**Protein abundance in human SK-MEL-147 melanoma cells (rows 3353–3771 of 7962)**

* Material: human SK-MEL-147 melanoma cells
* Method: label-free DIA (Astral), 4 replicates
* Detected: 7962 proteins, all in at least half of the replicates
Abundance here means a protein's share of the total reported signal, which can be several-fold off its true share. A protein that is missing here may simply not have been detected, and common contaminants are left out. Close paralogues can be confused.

symbol,accession,abundance (ppm),seen_in
MCRIP1,C9JLW8,27,4/4
YRDC,Q86U90,27,4/4
SETD3,Q86TU7,27,4/4
SH3PXD2B,A1X283,27,4/4
RAB12,Q6IQ22,27,4/4
POGZ,Q7Z3K3,27,4/4
RPP14,O95059,27,4/4
PEX3,P56589,27,4/4
ZCCHC9,Q8N567,27,4/4
RABL6,Q3YEC7,27,4/4
GOPC,Q9HD26,27,4/4
CRACD,Q6ZU35,27,2/4
DRG2,P55039,27,4/4
STAM2,O75886,27,4/4
EXOC6,Q8TAG9,27,4/4
BOD1L1,Q8NFC6,27,4/4
LRRC57,Q8N9N7,27,4/4
TMX4,Q9H1E5,27,4/4
GEMIN6,Q8WXD5,27,4/4
SEC16A,O15027,27,4/4
SCAF4,O95104,26,4/4
APPL1,Q9UKG1,26,4/4
LENG1,Q96BZ8,26,4/4
KCMF1,Q9P0J7,26,4/4
EMC10,Q5UCC4,26,4/4
KIF16B,Q96L93,26,4/4
FHL3,Q13643,26,4/4
ASCC1,Q8N9N2,26,4/4
ARL6IP4,Q66PJ3,26,4/4
MRPS25,P82663,26,4/4
ERCC2,P18074,26,4/4
LIG4,P49917,26,4/4
MTRR,Q9UBK8,26,4/4
STRN,O43815,26,4/4
RB1CC1,Q8TDY2,26,4/4
DNTTIP1,Q9H147,26,4/4
ORC2,Q13416,26,4/4
RHOB,P62745,26,4/4
DNAJA3,Q96EY1,26,4/4
GSTM3,P21266,26,4/4
METTL14,Q9HCE5,26,4/4
GET4,Q7L5D6,26,4/4
NUP98,P52948,26,4/4
LRRC41,Q15345,26,4/4
CASP6,P55212,26,4/4
WASH4P/WASHC1/WASH6P/…,A8MWX3,26,4/4
PPP1R9B,Q96SB3,26,4/4
UBAP2,Q5T6F2,26,4/4
LRSAM1,Q6UWE0,26,4/4
SYPL1,Q16563,26,4/4
LAMTOR2,Q9Y2Q5,26,4/4
FAM216A,Q8WUB2,26,4/4
YIF1B,Q5BJH7,26,3/4
EXOC2,Q96KP1,26,4/4
FPGS,Q05932,26,4/4
SPC24,Q8NBT2,26,4/4
HSPB8,Q9UJY1,26,4/4
KLHDC4,Q8TBB5,26,4/4
NR3C1,P04150,26,4/4
ODF2,Q5BJF6,26,4/4
TNC,P24821,26,4/4
NCOR2,Q9Y618,26,4/4
PI4K2A,Q9BTU6,26,4/4
HDDC3,Q8N4P3,26,4/4
YTHDC2,Q9H6S0,26,4/4
ACOT1,Q86TX2,26,4/4
SMN1,Q16637,26,4/4
TRAF6,Q9Y4K3,26,4/4
FIBP,O43427,26,4/4
NIPBL,Q6KC79,26,4/4
LCLAT1,Q6UWP7,26,4/4
CCDC59,Q9P031,26,4/4
NOP9,Q86U38,26,4/4
PPIE,Q9UNP9,26,4/4
SQLE,Q14534,26,4/4
SMIM12,Q96EX1,26,4/4
RAB11FIP5,Q9BXF6,26,4/4
EIPR1,Q53HC9,26,4/4
USP22,Q9UPT9,26,4/4
UBR1,Q8IWV7,26,4/4
MVK,Q03426,25,4/4
SPC25,Q9HBM1,25,4/4
HSPA13,P48723,25,4/4
CDCA8,Q53HL2,25,4/4
USP34,Q70CQ2,25,4/4
DNM1,Q05193,25,4/4
BAIAP2,Q9UQB8,25,4/4
CKAP2,Q8WWK9,25,4/4
ATXN7L3B,Q96GX2,25,4/4
FN3KRP,Q9HA64,25,4/4
USP8,P40818,25,4/4
TEX264,Q9Y6I9,25,4/4
INCENP,Q9NQS7,25,4/4
AKAP13,Q12802,25,4/4
KIF20A,O95235,25,4/4
DLGAP4,Q9Y2H0,25,4/4
TMBIM6,P55061,25,4/4
SEPHS1,P49903,25,4/4
P3H4,Q92791,25,4/4
TRIQK,Q629K1,25,4/4
NSD3,Q9BZ95,25,4/4
PUM2,Q8TB72,25,4/4
CST3,P01034,25,4/4
PDXDC1,Q6P996,25,4/4
DDX49,Q9Y6V7,25,4/4
CCNY,Q8ND76,25,4/4
SCAF8,Q9UPN6,25,4/4
COMMD7,Q86VX2,25,4/4
REPS1,Q96D71,25,4/4
DAB2,P98082,25,4/4
ARL6IP6,Q8N6S5,25,4/4
POLR2I,P36954,25,4/4
TYW3,Q6IPR3,25,4/4
WAC,Q9BTA9,25,4/4
TBC1D9B,Q66K14,25,4/4
VPS33B,Q9H267,25,4/4
MPI,P34949,25,4/4
POGLUT3,Q7Z4H8,25,4/4
LNPK,Q9C0E8,25,4/4
XRN1,Q8IZH2,25,4/4
ORC4,O43929,25,4/4
ZCCHC8,Q6NZY4,25,4/4
GPR107,Q5VW38,25,4/4
APC,P25054,25,4/4
EDIL3,O43854,25,4/4
NAA35,Q5VZE5,25,4/4
RIPOR1,Q6ZS17,25,4/4
ZNF326,Q5BKZ1,25,4/4
MEN1,O00255,25,4/4
VPS51,Q9UID3,25,4/4
TYK2,P29597,25,4/4
DUS3L,Q96G46,25,4/4
LAMTOR1,Q6IAA8,25,4/4
SNIP1,Q8TAD8,25,4/4
RFT1,Q96AA3,25,4/4
SUMF2,Q8NBJ7,25,4/4
MT-ATP8,P03928,25,4/4
STAG1,Q8WVM7,24,4/4
HINT2,Q9BX68,24,4/4
MED15,Q96RN5,24,4/4
AGGF1,Q8N302,24,4/4
CTPS2,Q9NRF8,24,4/4
DDI2,Q5TDH0,24,4/4
BIRC6,Q9NR09,24,4/4
SPATS2,Q86XZ4,24,4/4
POLA1,P09884,24,4/4
ATP1B1,P05026,24,4/4
NDUFA3,O95167,24,4/4
TRIP4,Q15650,24,4/4
EPS15,P42566,24,4/4
MED18,Q9BUE0,24,4/4
ANKMY2,Q8IV38,24,4/4
MYO6,Q9UM54,24,4/4
SLC35A4,L0R6Q1,24,4/4
NCKIPSD,Q9NZQ3,24,4/4
MRGBP,Q9NV56,24,4/4
PACS1,Q6VY07,24,4/4
THOC5,Q13769,24,4/4
NSMAF,Q92636,24,4/4
SDCBP,O00560,24,4/4
BCL2L1,Q07817,24,4/4
NAPG,Q99747,24,4/4
AFDN,P55196,24,4/4
NCOA6,Q14686,24,4/4
PLPP2,O43688,24,4/4
STK26,Q9P289,24,4/4
NDUFAF7,Q7L592,24,4/4
SCARB1,Q8WTV0,24,4/4
NGLY1,Q96IV0,24,4/4
TENT4B,Q8NDF8,24,4/4
MGME1,Q9BQP7,24,4/4
PEG10,Q86TG7,24,4/4
GALNT2,Q10471,24,4/4
DNAAF10,Q96MX6,24,4/4
PKP3,Q9Y446,24,4/4
TBP/TBPL2,P20226,24,4/4
BCAP29,Q9UHQ4,24,4/4
MLKL,Q8NB16,24,4/4
LARS2,Q15031,24,4/4
SRXN1,Q9BYN0,24,4/4
AAGAB,Q6PD74,24,4/4
CCNH,P51946,24,4/4
AARS2,Q5JTZ9,24,4/4
MTHFS,P49914,24,4/4
NSMCE3,Q96MG7,24,4/4
NSMCE2,Q96MF7,24,4/4
MASTL,Q96GX5,24,4/4
CNPY3,Q9BT09,24,4/4
ATL2,Q8NHH9,24,4/4
PDIA5,Q14554,24,4/4
ASAH1,Q13510,24,4/4
YY1,P25490,24,4/4
LRWD1,Q9UFC0,24,4/4
ARMT1,Q9H993,24,4/4
NFU1,Q9UMS0,24,4/4
FAIM,Q9NVQ4,24,4/4
PTGFRN,Q9P2B2,24,4/4
PIK3C3,Q8NEB9,23,4/4
LMO7,Q8WWI1,23,4/4
CRIM1,Q9NZV1,23,4/4
GLT8D1,Q68CQ7,23,4/4
LRRC15,Q8TF66,23,4/4
SNF8,Q96H20,23,4/4
NENF,Q9UMX5,23,4/4
WTAP,Q15007,23,4/4
DGUOK,Q16854,23,4/4
MRPL34,Q9BQ48,23,4/4
TSPAN6,O43657,23,4/4
PAXBP1,Q9Y5B6,23,4/4
PPP4R2,Q9NY27,23,4/4
TRIM21,P19474,23,4/4
LRBA,P50851,23,4/4
LSM14B,Q9BX40,23,4/4
AKT3,Q9Y243,23,4/4
KNTC1,P50748,23,4/4
GOLGB1,Q14789,23,4/4
SCRN3,Q0VDG4,23,4/4
SHCBP1,Q8NEM2,23,4/4
RINT1,Q6NUQ1,23,4/4
STXBP6,Q8NFX7,23,4/4
EHMT1,Q9H9B1,23,4/4
LUZP1,Q86V48,23,4/4
APOL2,Q9BQE5,23,4/4
TFB1M,Q8WVM0,23,4/4
SP3,Q02447,23,4/4
GINS3,Q9BRX5,23,4/4
TUSC2,O75896,23,4/4
ATAD1,Q8NBU5,23,4/4
FYTTD1,Q96QD9,23,4/4
TAB1,Q15750,23,4/4
RPUSD2,Q8IZ73,23,4/4
HMG20A,Q9NP66,23,4/4
WBP4,O75554,23,4/4
PITHD1,Q9GZP4,23,4/4
BRD2,P25440,23,4/4
SEMA7A,O75326,23,4/4
NSUN4,Q96CB9,23,4/4
AP2B1,P63010,23,4/4
CHCHD6,Q9BRQ6,23,4/4
SLC35B2,Q8TB61,23,4/4
CDKN2AIP,Q9NXV6,23,4/4
LOXL3,P58215,23,4/4
PUS7,Q96PZ0,23,4/4
FAM241B,Q96D05,23,4/4
ARHGEF18,Q6ZSZ5,23,4/4
CCDC9,Q9Y3X0,23,4/4
KHDC4,Q7Z7F0,23,4/4
TM9SF1,O15321,23,4/4
INTS11,Q5TA45,23,4/4
DBT,P11182,23,4/4
SKP2,Q13309,23,4/4
RBFOX2,O43251,23,4/4
POGLUT2,Q6UW63,23,4/4
MIEN1,Q9BRT3,23,4/4
NFIC,P08651,23,4/4
RAB24,Q969Q5,23,4/4
GGA1,Q9UJY5,23,4/4
NECAP1,Q8NC96,23,4/4
KDM3B,Q7LBC6,23,4/4
EPS8L2,Q9H6S3,23,4/4
ALDH3A2,P51648,23,4/4
ATG7,O95352,23,4/4
NUB1,Q9Y5A7,23,4/4
RABGAP1,Q9Y3P9,23,4/4
EXOC6B,Q9Y2D4,23,4/4
BIN3,Q9NQY0,23,4/4
APOO,Q9BUR5,23,4/4
VPS33A,Q96AX1,23,4/4
SMARCAD1,Q9H4L7,23,4/4
NUDT4/NUDT4B,Q9NZJ9,23,4/4
MIDEAS,Q6PJG2,23,4/4
CDC27,P30260,23,4/4
UCK1,Q9HA47,23,4/4
ARHGAP5,Q13017,23,4/4
RNF220,Q5VTB9,23,4/4
ORC5,O43913,23,4/4
TRAPPC5,Q8IUR0,23,4/4
SLC16A7,O60669,23,4/4
PPIL2,Q13356,23,4/4
TIMM29,Q9BSF4,23,4/4
MEAF6,Q9HAF1,23,4/4
TMF1,P82094,23,4/4
C8orf82,Q6P1X6,23,4/4
RIPK2,O43353,23,4/4
QSOX2,Q6ZRP7,23,4/4
CALB2,P22676,23,4/4
ABI2,Q9NYB9,23,4/4
STXBP3,O00186,23,4/4
BTRC/FBXW11,Q9Y297,23,4/4
MLH1,P40692,23,4/4
RFPL4A/RFPL4AL1,A6NLU0,23,4/4
WASH2P/WASH3P,Q6VEQ5,22,4/4
TMEM223,A0PJW6,22,4/4
LRCH1,Q9Y2L9,22,4/4
PHF8,Q9UPP1,22,4/4
TBC1D10B,Q4KMP7,22,4/4
MYO18A,Q92614,22,4/4
NIT1,Q86X76,22,4/4
RBM19,Q9Y4C8,22,4/4
RFTN1,Q14699,22,4/4
TRAPPC4,Q9Y296,22,4/4
CHD8,Q9HCK8,22,4/4
SUN1,O94901,22,4/4
SLC29A1,Q99808,22,4/4
YJU2,Q9BW85,22,4/4
PEX16,Q9Y5Y5,22,4/4
FABP6,P51161,22,4/4
ERF,P50548,22,4/4
MAP7D3,Q8IWC1,22,3/4
APOOL,Q6UXV4,22,4/4
METTL13,Q8N6R0,22,4/4
TBC1D5,Q92609,22,4/4
EIF4G3,O43432,22,4/4
ITSN2,Q9NZM3,22,4/4
FNTB,P49356,22,4/4
SUPV3L1,Q8IYB8,22,4/4
ARHGAP35,Q9NRY4,22,4/4
KIF5C,O60282,22,4/4
IRAK1,P51617,22,4/4
PPIC,P45877,22,4/4
TXNL4A,P83876,22,4/4
SCFD2,Q8WU76,22,4/4
RPP25L,Q8N5L8,22,4/4
SERPINB2,P05120,22,4/4
NIPSNAP1,Q9BPW8,22,4/4
VIRMA,Q69YN4,22,4/4
WASHC3,Q9Y3C0,22,4/4
SPAG5,Q96R06,22,4/4
HLCS,P50747,22,4/4
MOCS2,O96007,22,4/4
EIF4EBP1,Q13541,22,4/4
ISCU,Q9H1K1,22,4/4
GULP1,Q9UBP9,22,4/4
HEATR3,Q7Z4Q2,22,4/4
NME3,Q13232,22,4/4
BOLA3,Q53S33,22,4/4
UTRN,P46939,22,4/4
EARS2,Q5JPH6,22,4/4
ZFPL1,O95159,22,4/4
SMAD5/SMAD1,Q99717,22,4/4
TRIM26,Q12899,22,4/4
FBXO7,Q9Y3I1,22,4/4
BCS1L,Q9Y276,22,4/4
MARS2,Q96GW9,22,4/4
ITCH,Q96J02,22,4/4
VPS28,Q9UK41,22,4/4
SPAG7,O75391,22,4/4
SLC14A1,Q13336,22,4/4
RWDD4,Q6NW29,22,3/4
VKORC1L1,Q8N0U8,22,4/4
NAV3,Q8IVL0,22,4/4
MAP2K3,P46734,22,4/4
RSBN1L,Q6PCB5,22,4/4
SIGMAR1,Q99720,22,4/4
PNKD,Q8N490,22,4/4
FTSJ1,Q9UET6,22,4/4
KNOP1,Q1ED39,22,4/4
COG8,Q96MW5,22,4/4
NUDT16L1,Q9BRJ7,22,4/4
SLC25A32,Q9H2D1,22,4/4
DDX55,Q8NHQ9,22,4/4
ACP2,P11117,22,4/4
SERPINE1,P05121,22,4/4
LACTB,P83111,22,4/4
TAP1,Q03518,22,4/4
TOP3A,Q13472,21,4/4
IFT25,Q9Y547,21,4/4
MZT2B/MZT2A,Q6NZ67,21,4/4
PTK7,Q13308,21,4/4
VCPIP1,Q96JH7,21,4/4
UBQLN4,Q9NRR5,21,4/4
DARS2,Q6PI48,21,4/4
AAMDC,Q9H7C9,21,4/4
TTI2,Q6NXR4,21,4/4
ANAPC1,Q9H1A4,21,4/4
SARS2,Q9NP81,21,4/4
KIF13B,Q9NQT8,21,4/4
PGGT1B,P53609,21,4/4
CDK5RAP3,Q96JB5,21,4/4
DGKA,P23743,21,4/4
ASCC3,Q8N3C0,21,4/4
MIPEP,Q99797,21,4/4
NPC1,O15118,21,4/4
GINS1,Q14691,21,4/4
EXOC7,Q9UPT5,21,4/4
NOL8,Q76FK4,21,4/4
GPALPP1,Q8IXQ4,21,4/4
DIABLO,Q9NR28,21,4/4
CEBPB,P17676,21,4/4
PRMT7,Q9NVM4,21,4/4
SCCPDH,Q8NBX0,21,4/4
RANBP9,Q96S59,21,4/4
GEM,P55040,21,4/4
PRAME,P78395,21,4/4
SMC5,Q8IY18,21,4/4
PTK2,Q05397,21,4/4
PRRC2B,Q5JSZ5,21,4/4
BRAT1,Q6PJG6,21,4/4
CHST14,Q8NCH0,21,4/4
ARMC8,Q8IUR7,21,4/4
MPG,P29372,21,4/4
GEMIN2,O14893,21,4/4
CASKIN2,Q8WXE0,21,4/4
CDC16,Q13042,21,4/4
ARRB2,P32121,21,4/4
UXT,Q9UBK9,21,4/4
ARAF,P10398,21,4/4
NRF1,Q16656,21,4/4
ABRAXAS2,Q15018,21,4/4
DPH5,Q9H2P9,21,4/4
NAP1L5,Q96NT1,21,4/4
MOCS3,O95396,21,4/4
SBNO1,A3KN83,21,4/4
NAA30,Q147X3,21,4/4
KIAA2013,Q8IYS2,21,4/4
FNDC3A,Q9Y2H6,21,4/4
GLYR1,Q49A26,21,4/4
USP25,Q9UHP3,21,4/4
SLC7A6OS,Q96CW6,21,4/4